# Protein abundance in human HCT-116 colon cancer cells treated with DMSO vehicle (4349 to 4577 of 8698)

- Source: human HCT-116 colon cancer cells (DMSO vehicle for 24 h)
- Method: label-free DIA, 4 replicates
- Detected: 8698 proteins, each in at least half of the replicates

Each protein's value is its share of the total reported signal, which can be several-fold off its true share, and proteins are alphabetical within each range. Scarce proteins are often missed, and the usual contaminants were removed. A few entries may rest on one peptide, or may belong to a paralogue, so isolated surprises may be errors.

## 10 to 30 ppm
- ABCB6 [Q9NP58]
- ACSF3 [Q4G176]
- AGAP3 [Q96P47]
- AIG1 [Q9NVV5]
- AJUBA [Q96IF1]
- ALDH5A1 [P51649]
- ALG8 [Q9BVK2]
- ALKBH3 [Q96Q83]
- ANKRD39 [Q53RE8]
- ANKS1A [Q92625]
- ANO1 [Q5XXA6]
- AP1S2/AP1S1 [P56377]
- APPL1 [Q9UKG1]
- ARAP1 [Q96P48]
- ARHGAP19 [Q14CB8]
- ARL6IP6 [Q8N6S5]
- ARL8B [Q9NVJ2]
- ARMC8 [Q8IUR7]
- ARVCF [O00192]
- ASPSCR1 [Q9BZE9]
- ATG5 [Q9H1Y0]
- BCAM [P50895]
- BCAS3 [Q9H6U6]
- CAB39L/CAB39 [Q9H9S4]
- CBLL1 [Q75N03]
- CCDC43 [Q96MW1]
- CDA [P32320]
- CEP131 [Q9UPN4]
- CETN3 [O15182]
- CGGBP1 [Q9UFW8]
- CHID1 [Q9BWS9]
- CIAO2A [Q9H5X1]
- CIBAR1 [A1XBS5]
- CMTM6 [Q9NX76]
- COG8 [Q96MW5]
- COMMD2 [Q86X83]
- COMMD5 [Q9GZQ3]
- COMMD9 [Q9P000]
- COMTD1 [Q86VU5]
- COQ7 [Q99807]
- COX11 [Q9Y6N1]
- COX18 [Q8N8Q8]
- CPS1 [P31327]
- CRTC1 [Q6UUV9]
- DCUN1D4/DCUN1D5 [Q92564]
- DDHD1 [Q8NEL9]
- DDX11L8/DDX12P [A8MPP1]
- DGKA [P23743]
- DHRS7B [Q6IAN0]
- DHX34 [Q14147]
- DLG3 [Q92796]
- DNAAF10 [Q96MX6]
- DNAJB14 [Q8TBM8]
- DOK1 [Q99704]
- DPH7 [Q9BTV6]
- DYRK1A [Q13627]
- EGFL7 [Q9UHF1]
- EGLN1 [Q9GZT9]
- EP400 [Q96L91]
- EPN2 [O95208]
- ERC1 [Q8IUD2]
- ERF [P50548]
- ERICH5 [Q6P6B1]
- ERMP1 [Q7Z2K6]
- EXO1 [Q9UQ84]
- EXTL2 [Q9UBQ6]
- FARP1 [Q9Y4F1]
- FASTKD1 [Q53R41]
- FBXO28 [Q9NVF7]
- FCF1 [Q9Y324]
- FHIP2A [Q5W0V3]
- FIBP [O43427]
- FKBP15 [Q5T1M5]
- FLOT1 [O75955]
- FLOT2 [Q14254]
- FPGS [Q05932]
- GALNT1 [Q10472]
- GATC [O43716]
- GK [P32189]
- GNPTAB [Q3T906]
- GOLGA5 [Q8TBA6]
- GPT2 [Q8TD30]
- HAUS4 [Q9H6D7]
- HOXA10 [P31260]
- IFRD2 [Q12894]
- IFT140 [Q96RY7]
- IKBIP [Q70UQ0]
- INPPL1 [O15357]
- INTS2 [Q9H0H0]
- KATNB1 [Q9BVA0]
- KCT2 [Q8NC54]
- KIF13B [Q9NQT8]
- KIF15 [Q9NS87]
- KMT2A [Q03164]
- KTI12 [Q96EK9]
- LAMB1 [P07942]
- LHPP [Q9H008]
- LRRC41 [Q15345]
- LRRC8A [Q8IWT6]
- MAD1L1 [Q9Y6D9]
- MAD2L1BP [Q15013]
- MAML1 [Q92585]
- MAP7D3 [Q8IWC1]
- MCU [Q8NE86]
- MECR [Q9BV79]
- MED10 [Q9BTT4]
- MED18 [Q9BUE0]
- MED23 [Q9ULK4]
- MED24 [O75448]
- MED4 [Q9NPJ6]
- MIA2 [Q96PC5]
- MRI1 [Q9BV20]
- MROH1 [Q8NDA8]
- MRPL32 [Q9BYC8]
- MRPL54 [Q6P161]
- MSMO1 [Q15800]
- MT-CO1 [P00395]
- MTMR2 [Q13614]
- MTR [Q99707]
- MTUS1 [Q9ULD2]
- NADK2 [Q4G0N4]
- NDUFA1 [O15239]
- NHSL3 [Q9P206]
- NIBAN1 [Q9BZQ8]
- NKAP [Q8N5F7]
- NLRX1 [Q86UT6]
- NOL8 [Q76FK4]
- NR2F1/NR2F2 [P10589]
- NTSR1 [P30989]
- NUB1 [Q9Y5A7]
- OCRL [Q01968]
- OPLAH [O14841]
- OXR1 [Q8N573]
- P4HTM [Q9NXG6]
- PAAF1 [Q9BRP4]
- PARD3 [Q8TEW0]
- PARD6B [Q9BYG5]
- PDPK1 [O15530]
- PDZD11 [Q5EBL8]
- PHF2 [O75151]
- PIGS [Q96S52]
- PIGU [Q9H490]
- PIP5K1A [Q99755]
- PKMYT1 [Q99640]
- PLAUR [Q03405]
- PLOD2 [O00469]
- POLB [P06746]
- POLR3A [O14802]
- POM121 [Q96HA1]
- POM121C [A8CG34]
- POP5 [Q969H6]
- POU2F1 [P14859]
- PPCDC [Q96CD2]
- PPFIA3/PPFIA1 [O75145]
- PPIP5K2 [O43314]
- PPP6R2 [O75170]
- PRAF2 [O60831]
- PRRC2B [Q5JSZ5]
- PTS [Q03393]
- RAB38 [P57729]
- RB1CC1 [Q8TDY2]
- RDH14 [Q9HBH5]
- REXO4 [Q9GZR2]
- RMND1 [Q9NWS8]
- RPAP1 [Q9BWH6]
- RSF1 [Q96T23]
- RWDD4 [Q6NW29]
- SCO1 [O75880]
- SDHAF3 [Q9NRP4]
- SEC61G [P60059]
- SELENOM [Q8WWX9]
- SELENOO [Q9BVL4]
- SGSH [P51688]
- SKA3 [Q8IX90]
- SLC33A1 [O00400]
- SLC39A10 [Q9ULF5]
- SLC44A1 [Q8WWI5]
- SMC5 [Q8IY18]
- SMC6 [Q96SB8]
- SMURF1 [Q9HCE7]
- SMURF2 [Q9HAU4]
- SNAP29 [O95721]
- SNRNP27 [Q8WVK2]
- SORT1 [Q99523]
- SOWAHC [Q53LP3]
- SPATS2 [Q86XZ4]
- SPC24 [Q8NBT2]
- SPEN [Q96T58]
- SPINDOC [Q9BUA3]
- SPRYD4 [Q8WW59]
- SRC [P12931]
- SRSF8 [Q9BRL6]
- STAG1 [Q8WVM7]
- STOM [P27105]
- STXBP3 [O00186]
- TANC1 [Q9C0D5]
- TBC1D23 [Q9NUY8]
- TBC1D9B [Q66K14]
- TCF20 [Q9UGU0]
- TGM2 [P21980]
- TMED8 [Q6PL24]
- TMEM128 [Q5BJH2]
- TMEM147 [Q9BVK8]
- TMEM9 [Q9P0T7]
- TMF1 [P82094]
- TMTC3 [Q6ZXV5]
- TOM1 [O60784]
- TOMM6 [Q96B49]
- TOP3B [O95985]
- TPRN [Q4KMQ1]
- TRIT1 [Q9H3H1]
- TSEN15 [Q8WW01]
- TTC9C [Q8N5M4]
- UPF2 [Q9HAU5]
- UQCC4 [Q4G0I0]
- UQCC5 [Q8WVI0]
- URGCP [Q8TCY9]
- USP36 [Q9P275]
- UXT [Q9UBK9]
- VPS11 [Q9H270]
- VPS37A [Q8NEZ2]
- VPS39 [Q96JC1]
- VPS53 [Q5VIR6]
- WDR45B [Q5MNZ6]
- YIPF3 [Q9GZM5]
- ZNF384 [Q8TF68]
- ZNF668 [Q96K58]
- ZNHIT3 [Q15649]
- ZNHIT6 [Q9NWK9]